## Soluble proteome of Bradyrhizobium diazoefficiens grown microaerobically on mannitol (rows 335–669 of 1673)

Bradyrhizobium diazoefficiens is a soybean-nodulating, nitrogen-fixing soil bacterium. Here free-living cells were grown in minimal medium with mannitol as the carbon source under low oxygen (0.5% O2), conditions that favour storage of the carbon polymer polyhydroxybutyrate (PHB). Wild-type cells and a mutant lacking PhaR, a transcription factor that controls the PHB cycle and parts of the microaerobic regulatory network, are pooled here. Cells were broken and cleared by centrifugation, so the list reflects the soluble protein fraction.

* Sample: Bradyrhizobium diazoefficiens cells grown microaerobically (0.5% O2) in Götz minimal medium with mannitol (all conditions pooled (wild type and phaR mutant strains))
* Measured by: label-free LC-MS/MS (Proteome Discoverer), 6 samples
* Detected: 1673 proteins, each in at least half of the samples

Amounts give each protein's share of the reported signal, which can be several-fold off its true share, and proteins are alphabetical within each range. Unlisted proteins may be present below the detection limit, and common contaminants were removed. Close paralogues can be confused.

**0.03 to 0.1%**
Gene	Protein id	Protein
accC	Q89MA3	Biotin carboxylase
ade1	Q89QG3	Adenine deaminase 1
adhC	Q89GY0	S-(hydroxymethyl)glutathione dehydrogenase
amaB	Q89R53	N-carbamoyl-beta-alanine amidohydrolase
amn	Q89C85	AMP nucleosidase
apt	Q89SB5	Adenine phosphoribosyltransferase
argB	Q89BP7	Acetylglutamate kinase
aroQ1	Q89MA1	3-dehydroquinate dehydratase 1
bll0091	Q89Y64	ABC transporter substrate-binding protein
bll0137	Q89Y18	Hypothetical oxidoreductase
bll0175	Q89XY0	Bll0175 protein
bll0333	Q89XI1	Bll0333 protein
bll0386	Q89XC8	Two-component response regulator
bll0679	Q89WK3	Bll0679 protein
bll0734	Q89WF6	Bll0734 protein
bll0789	Q89WA3	Bll0789 protein
bll0805	Q89W88	Bll0805 protein
bll0816	Q89W77	Bll0816 protein
bll1317	Q89UU2	Peroxiredoxin
bll1406	Q89UL0	Bll1406 protein
bll1413	Q89UK3	Bll1413 protein
bll1431	Q89UI6	Aminopeptidase
bll2189	Q89T61	Bll2189 protein
bll2291	Q89SV9	Bll2291 protein
bll2339	Q89SR1	Bll2339 protein
bll2653	Q89RV9	Bll2653 protein
bll2655	Q89RV7	Bll2655 protein
bll2674	Q89RT8	ABC transporter sugar-binding protein
bll2736	Q89RM7	Bll2736 protein
bll2917	Q89R55	Hypothetical oxidoreductase
bll2956	Q89R16	Gluconolactonase
bll3242	Q89Q88	ABC transporter substrate-binding protein
bll3388	Q89PU2	3-oxoacyl-(Acyl carrier protein) reductase
bll3749	Q89NT5	Bll3749 protein
bll3794	Q89NP4	Cytokinin riboside 5'-monophosphate phosphoribohydrolase
bll3830	Q89NK8	Bll3830 protein
bll3964	Q89N78	Bll3964 protein
bll4104	Q89MT8	Bll4104 protein
bll4412	Q89LY1	Bll4412 protein
bll4430	Q89LW3	Bll4430 protein
bll4515	Q89LM8	Bll4515 protein
bll4589	Q89LF5	Bll4589 protein
bll4692	Q89L56	Peptidyl-prolyl cis-trans isomerase
bll4777	Q89KX3	Bll4777 protein
bll4779	Q89KX1	Acetyltransferase component of pyruvate dehydrogenase complex
bll4784	Q89KW6	Aldehyde dehydrogenase
bll4879	Q89KM6	Bll4879 protein
bll4914	Q89KJ1	NADH ubiquinone oxidoreductase chain E
bll4978	Q89KC9	Bll4978 protein
bll5091	Q89K27	Bll5091 protein
bll5103	H7C7Y5	Malonamidase E2
bll5290	Q89JJ3	Bll5290 protein
bll5335	Q89JE8	Bll5335 protein
bll5342	Q89JE1	Bll5342 protein
bll5356	Q89JC7	Propionyl-CoA carboxylase
bll5418	Q89J66	Bll5418 protein
bll5643	Q89IJ1	Bll5643 protein
bll5660	Q89IH4	Bll5660 protein
bll5782	Q89I57	ABC transporter sugar-binding protein
bll5883	Q89HV6	Ferredoxin--NADP reductase
bll5978	Q89HL2	Bll5978 protein
bll5979	Q89HL1	Bll5979 protein
bll6037	Q89HF4	Bll6037 protein
bll6058	Q89HD4	Dicarboxylate transporter DctP subunit family
bll6165	Q89H30	Bll6165 protein
bll6469	Q89G76	Malic enzyme
bll6558	Q89FZ0	Oxidoreductase
bll6756	Q89FE5	Bll6756 protein
bll6899	Q89F02	ABC transporter substrate-binding protein
bll7011	Q89ER1	ABC transporter aliphatic-sulfonate-binding protein
bll7197	Q89E90	ABC transporter substrate-binding protein
bll7272	Q89E15	Bll7272 protein
bll7395	Q89DP4	Bll7395 protein
bll7415	Q89DM4	Bll7415 protein
bll7804	Q89CJ3	3-hydroxyacyl-CoA dehydrogenase type II
bll7817	Q89CI0	Bll7817 protein
bll7819	Q89CH8	Acetyl-CoA acetyltransferase
bll7821	Q89CH6	Bll7821 protein
bll7982	Q89C16	Bll7982 protein
bll8126	Q89BM2	Bll8126 protein
blr0103	Q89Y51	Blr0103 protein
blr0105	Q89Y50	Blr0105 protein
blr0352	Q89XG2	Blr0352 protein
blr0373	Q89XE1	Hypothetical aminotransferase
blr0528	Q89X00	Blr0528 protein
blr0615	Q89WR3	Aminotransferase
blr0893	Q89W00	Blr0893 protein
blr1041	Q89VK4	Glutamyl-tRNA(Gln) amidotransferase
blr1159	Q89V88	Acyl-CoA thiolase
blr1184	Q89V72	Blr1184 protein
blr1304	Q89UV5	Dehydrogenase
blr1408	Q89UK8	Blr1408 protein
blr1415	Q89UK1	Hypothetical glutathione S-transferase like protein
blr1425	Q89UJ2	ABC transporter substrate-binding protein
blr2224	Q89T26	ABC transporter amino acid-binding protein
blr2544	Q89S61	Blr2544 protein
blr2818	Q89RF4	Blr2818 protein
blr2887	Q89R85	Blr2887 protein
blr2916	Q89R56	Tartrate dehydrogenase
blr2943	Q89R29	Blr2943 protein
blr3159	Q89QG9	Blr3159 protein
blr3219	Q89QB1	Blr3219 protein
blr3295	Q89Q35	D-hydantoinase
blr3477	Q89PK3	Blr3477 protein
blr3756	Q89NS8	Blr3756 protein
blr3778	Q89NQ6	Phospho-2-dehydro-3-deoxyheptonate aldolase
blr3798	Q89NP0	Blr3798 protein
blr3805	Q89NN3	Blr3805 protein
blr3825	Q89NL3	ABC transporter substrate-binding protein
blr3955	Q89N87	Acyl-CoA dehydrogenase
blr3956	Q89N86	Enoyl-CoA hydratase
blr3958	Q89N84	Blr3958 protein
blr3960	Q89N82	Blr3960 protein
blr4003	Q89N39	Blr4003 protein
blr4023	Q89N19	Blr4023 protein
blr4026	Q89N16	Blr4026 protein
blr4073	Q89MW9	Blr4073 protein
blr4087	Q89MV5	Blr4087 protein
blr4637	Q89LA9	Blr4637 protein
blr4646	Q89LA1	Blr4646 protein
blr4676	Q89L72	Blr4676 protein
blr4842	Q89KR2	ABC transporter substrate-binding protein
blr4884	Q89KM1	ABC transporter substrate-binding protein
blr5025	Q89K84	Blr5025 protein
blr5149	Q89JX0	Oxidoreductase
blr5306	Q89JH7	Blr5306 protein
blr5371	Q89JB2	Zinc-type alcohol dehydrogenase-like protein
blr5423	Q89J61	Blr5423 protein
blr5428	Q89J56	Blr5428 protein
blr5434	Q89J50	Blr5434 protein
blr5441	Q89J43	Blr5441 protein
blr5966	Q89HM4	ABC transporter substrate-binding protein
blr5974	Q89HL6	Blr5974 protein
blr5976	Q89HL4	Blr5976 protein
blr5989	Q89HK1	Blr5989 protein
blr6004	Q89HI7	dTDP-glucose 4-6-dehydratase
blr6437	Q89GA8	Gluconolactonase
blr6687	Q89FL2	Blr6687 protein
blr7321	Q89DW6	Blr7321 protein
blr7380	Q89DQ8	Transcriptional regulatory protein
blr7421	Q89DL8	Acetyltransferase
blr7422	Q89DL7	Oxidoreductase
blr7485	Q89DF4	Hypothetical zinc protease
blr7797	Q89CK0	RNA polymerase sigma factor
blr7827	Q89CH0	ABC transporter substrate-binding protein
blr7845	Q89CF2	Long-chain-fatty-acid-CoA-ligase
blr7888	Q89CA9	Blr7888 protein
blr7961	Q89C37	Blr7961 protein
cbbP	H7C6I1	Phosphoribulokinase
cpoB	Q89ED9	Cell division coordinator CpoB
cspA	Q89N56	Cold shock protein
cysS	Q89NP8	Cysteine--tRNA ligase
dapB	Q89WK2	4-hydroxy-tetrahydrodipicolinate reductase
dcp	Q89CP1	Peptidyl-dipeptidase
fabA	Q89WC3	3-hydroxydecanoyl-[acyl-carrier-protein] dehydratase
fabH	Q89K89	Beta-ketoacyl-[acyl-carrier-protein] synthase III
gatA	Q89K29	Glutamyl-tRNA(Gln) amidotransferase subunit A
gcvT	Q89I88	Glycine cleavage system component T
glk	Q89LJ4	Glucokinase
glmM	Q89DN1	Phosphoglucosamine mutase
glmS	P59362	Glutamine--fructose-6-phosphate aminotransferase [isomerizing]
glmU	Q89LD7	Bifunctional protein GlmU
gloA	Q89LZ4	Lactoylglutathione lyase
gor	Q89NS7	Glutathione reductase
groEL2	P35861	Chaperonin GroEL 2
gshB	Q89WL0	Glutathione synthetase
guaA	Q89N53	GMP synthase [glutamine-hydrolyzing]
gyrA	Q89L52	DNA gyrase subunit A
hemC	Q89SK2	Hydroxymethylbilane synthase
hfq	Q89LQ2	RNA-binding protein Hfq
hisB	Q89WM8	Imidazoleglycerol-phosphate dehydratase
hisC2	Q89UL9	Histidinol-phosphate aminotransferase 2
hisG	Q89DB4	ATP phosphoribosyltransferase
hisH	Q89WM6	Imidazole glycerol phosphate synthase subunit HisH
hisS	Q89DI2	Histidine--tRNA ligase
hpf	P30334	Ribosome hibernation promotion factor
hslV	Q89WM9	ATP-dependent protease subunit HslV
ihfA	Q89K90	Integration host factor subunit alpha
infB	Q89WA9	Translation initiation factor IF-2
ispDF	Q89LQ8	Bifunctional enzyme IspD/IspF
kduD	Q89VG3	2-deoxy-D-gluconate 3-dehydrogenase
lldA	Q89KT0	L-lactate dehydrogenase
lysS	Q89VB4	Lysine--tRNA ligase
mccA	Q89LX2	3-methylcrotonyl-CoA carboxylase alpha subunit
mdeA	Q89HS8	Methionine gamma-lyase
metC	Q89LU8	Cystathionine beta lyase
mpp	Q89V74	Mitochondrial processing peptidase-like protein
mtnP	Q89VT5	S-methyl-5'-thioadenosine phosphorylase
nadC	Q89S65	Nicotinate-mononucleotide pyrophosphorylase
osmC	Q89GT3	OsmC protein
oxc	Q89QH1	Oxalyl-CoA decarboxylase
pheT	Q89WI2	Phenylalanine--tRNA ligase beta subunit
ppc	Q89R17	Phosphoenolpyruvate carboxylase
prs	Q89DJ1	Ribose-phosphate pyrophosphokinase
purB	Q89IE9	Adenylosuccinate lyase
purD	Q89DE1	Phosphoribosylamine--glycine ligase
pykA	Q89EE7	Pyruvate kinase
pyrF	Q9LCT0	Orotidine 5'-phosphate decarboxylase
pyrH	Q89KP5	Uridylate kinase
ribA	Q89RZ7	3,4-dihydroxy-2-butanone-4-phoshate synthase/GTP cyclohydrolase II
rph	Q89WK4	Ribonuclease PH
rplK	Q89J69	Large ribosomal subunit protein uL11
rplM	Q89KE4	Large ribosomal subunit protein uL13
rplP	Q89J91	Large ribosomal subunit protein uL16
rplQ	Q89JA8	Large ribosomal subunit protein bL17
rplR	Q89JA0	Large ribosomal subunit protein uL18
rplT	Q89WI0	Large ribosomal subunit protein bL20
rplU	Q89X94	Large ribosomal subunit protein bL21
rplX	Q89J95	Large ribosomal subunit protein uL24
rplY	Q89DJ8	Large ribosomal subunit protein bL25
rpsF	Q89MW3	Small ribosomal subunit protein bS6
rpsH	Q89J98	Small ribosomal subunit protein uS8
rpsP	Q89X40	Small ribosomal subunit protein bS16
rpsS	Q89J88	Small ribosomal subunit protein uS19
serS	Q89L00	Serine--tRNA ligase
suhB	Q89UA0	Inositol-1-monophosphatase
thrC	Q89V75	Threonine synthase
trpD	P94326	Anthranilate phosphoribosyltransferase
trpE	Q89SB6	Anthranilate synthase
ugdH	Q89BL9	UDP-glucose 6-dehydrogenase
ychF	Q89DK0	Ribosome-binding ATPase YchF

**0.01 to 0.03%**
Gene	Accession	Name
acdS	Q89XR6	1-aminocyclopropane-1-carboxylate deaminase
aph	Q89T16	Aph protein
atpG	Q89X73	ATP synthase gamma chain
bll0558	Q89WX0	Bll0558 protein
bll0813	Q89W80	Bll0813 protein
bll1212	Q89V46	ABC transporter substrate-binding protein
bll1519	Q89U98	Bll1519 protein
bll1593	Q89U26	Bll1593 protein
bll2465	Q89SD5	MoxR family protein
bll2518	Q89S87	Probable phosphoketolase
bll2868	Q89RA4	ABC transporter substrate-binding protein
bll3051	Q89QS3	Bll3051 protein
bll3817	Q89NM1	Alkyl hydroperoxide reductase AhpD
bll3968	Q89N74	Carbon monoxide dehydrogenase large chain
bll4059	Q89MY3	NAD/NADP dependent oxidoreductase
bll4164	Q89MM8	Bll4164 protein
bll5130	Q89JY9	Bll5130 protein
bll5167	Q89JV2	Glutathione S-transferase
bll5294	Q89JI9	Oxidoreductase
bll5368	Q89JB5	Periplasmic serine endoprotease DegP-like
bll5373	Q89JB0	Bll5373 protein
bll5420	Q89J64	Bll5420 protein
bll5454	Q89J30	Bll5454 protein
bll5455	Q89J29	Bll5455 protein
bll5570	Q89IR4	Bll5570 protein
bll5666	Q89IH1	Bll5666 protein
bll5845	Q89HZ4	Flagellin
bll5854	Q89HY5	Flagellar hook protein FlgE
bll5882	Q89HV7	Bll5882 protein
bll5968	Q89HM2	Bll5968 protein
bll5980	Q89HL0	Glucose-1-phosphate cytidylyltransferase
bll6036	Q89HF5	Bll6036 protein
bll6081	Q89HB3	Bll6081 protein
bll6434	Q89GB1	C4-dicarboxylate-binding protein
bll6577	Q89FX2	Bll6577 protein
bll6825	Q89F76	ABC transporter substrate-binding protein
bll7210	Q89E77	Bll7210 protein
bll7414	Q89DM5	Bll7414 protein
bll7607	Q89D38	Bll7607 protein
bll7767	Q89CN0	Bll7767 protein
bll7782	Q89CL5	Bll7782 protein
blr0107	Q89Y48	Blr0107 protein
blr0703	Q89WI4	Blr0703 protein
blr0871	Q89W22	Blr0871 protein
blr0872	Q89W21	Blr0872 protein
blr0920	Q89VX5	Blr0920 protein
blr1021	Q89VM4	Blr1021 protein
blr1448	Q89UG9	ABC transporter substrate-binding protein
blr1479	Q89UD8	Ferredoxin-nitrite reductase
blr2751	Q89RL2	Blr2751 protein
blr2761	H7C6Q8	Blr2761 protein
blr2929	Q89R43	Blr2929 protein
blr3010	Q89QW4	Blr3010 protein
blr3124	Q89QK0	Blr3124 protein
blr3200	Q89QC8	ABC transporter sugar-binding protein
blr3227	Q89QA3	Blr3227 protein
blr3341	Q89PY9	ABC transporter substrate-binding protein
blr3432	Q89PP8	Blr3432 protein
blr3806	Q89NN2	Putrescine-binding periplasmic protein
blr3973	Q89N69	Blr3973 protein
blr4156	Q89MN6	Blr4156 protein
blr5421	Q89J63	Dehydratase-like protein
blr5604	Q89IN0	Blr5604 protein
blr5617	Q89IL7	Blr5617 protein
blr5691	Q89IE8	Amidohydrolase
blr5703	Q89ID6	Blr5703 protein
blr5973	Q89HL7	2-deoxy-D-gluconate 3-dehydrogenase
blr6589	Q89FW0	Aminopeptidase P
blr7064	Q89EK9	Blr7064 protein
blr7245	Q89E42	Blr7245 protein
blr7466	Q89DH3	Ribonuclease
blr7625	Q89D20	Blr7625 protein
cysE	Q89IP8	Serine acetyltransferase
dcd	Q89VE1	2'-deoxycytidine 5'-triphosphate deaminase
dxs	Q89RW1	1-deoxy-D-xylulose-5-phosphate synthase
fah	Q89XH2	Fumarylacetoacetase
fixR	Q89RY9	Short-chain alcohol dehydrogenase
folE	Q89IW2	GTP cyclohydrolase 1
gcdH	Q89RZ6	Glutaryl-CoA dehydrogenase
ggt	Q89RA0	Gamma-glutamyltranspeptidase
glgC	Q89G87	Glucose-1-phosphate adenylyltransferase
glnS	Q89KR6	Glutamine--tRNA ligase
greA	Q89DR1	Transcription elongation factor GreA
grpE	Q79V15	Protein GrpE
gst	Q89SA2	Glutathione S-transferase
hemE	Q89SK1	Uroporphyrinogen decarboxylase
hisC1	Q89GX0	Histidinol-phosphate aminotransferase 1
ilvE	Q89XS8	Branched-chain-amino-acid transaminase
ilvI	Q89G44	Acetolactate synthase
infC	Q89WH7	Translation initiation factor IF-3
leuD	Q89X27	3-isopropylmalate dehydratase small subunit
lspL	Q89HS0	UDP-glucuronic acid epimerase
lysA	Q89UN3	Diaminopimelate decarboxylase
metE	Q89IM6	5-methyltetrahydropteroyltriglutamate-homocysteine methyltransferase
mucS	Q89K74	Transcriptional regulatory protein
murA	Q89W71	UDP-N-acetylglucosamine 1-carboxyvinyltransferase
murE	Q89FU2	UDP-N-acetylmuramoyl-L-alanyl-D-glutamate--2,6-diaminopimelate ligase
neuA	Q89HJ5	NeuA protein
nifS	P37030	Cysteine desulfurase
nnrE	Q89KF8	Multifunctional fusion protein
nrdJ	Q89MB9	Vitamin B12-dependent ribonucleotide reductase
pcaB	O31385	3-carboxy-cis,cis-muconate cycloisomerase
ppdK	Q89S67	Pyruvate,orthophosphate dikinase
ppk	Q89MS0	Polyphosphate kinase
purC1	Q89IB0	Phosphoribosylaminoimidazole-succinocarboxamide synthase A
purQ	Q89IB6	Phosphoribosylformylglycinamidine synthase subunit PurQ
pyrE	Q89BL4	Orotate phosphoribosyltransferase
rne	Q89M88	Ribonuclease E
rpiA	Q89NS9	Ribose-5-phosphate isomerase A
rplI	Q89MW6	Large ribosomal subunit protein bL9
rplW	Q89J86	Large ribosomal subunit protein uL23
secA	Q89XV1	Protein translocase subunit SecA
tarD	Q89FH0	D(-)-tartrate dehydratase
zwf	Q89FE1	Glucose-6-phosphate 1-dehydrogenase